At2g17695 (UPF0548 protein At2g17695) in Arabidopsis thaliana

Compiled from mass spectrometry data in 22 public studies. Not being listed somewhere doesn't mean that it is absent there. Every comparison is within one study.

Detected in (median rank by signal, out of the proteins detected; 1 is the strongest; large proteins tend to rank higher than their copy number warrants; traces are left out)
leaf	rank 1400 of 3200 (5 studies, 840 to 2600)
whole plant	rank 1700 of 4600 (3 studies, 1200 to 1700)
seedling	rank 1700 of 4300 (5 studies, 740 to 2300)
shoot	rank 1700 of 4400 (5 studies, 490 to 2900)
rosette	rank 2000 of 4600 (2 studies, 1800 to 2100)

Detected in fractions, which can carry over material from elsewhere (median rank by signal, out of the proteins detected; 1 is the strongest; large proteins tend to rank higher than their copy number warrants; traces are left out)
shoot, thylakoids	rank 630 of 2600 (1 study)
chloroplasts	rank 820 of 3700 (1 study)

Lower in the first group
seedlings of Arabidopsis thaliana Col-0; clpc1 mutant vs wild type: 1.7× (n=3)
seedlings of Arabidopsis thaliana Col-0; gun1-101 clpc1 double mutant (20 days) vs wild type (11 days): 2.6× (n=3)
Arabidopsis thaliana plants; nitrogen starvation vs control with nitrogen, in atg5 knockout: 2.9× (n=4)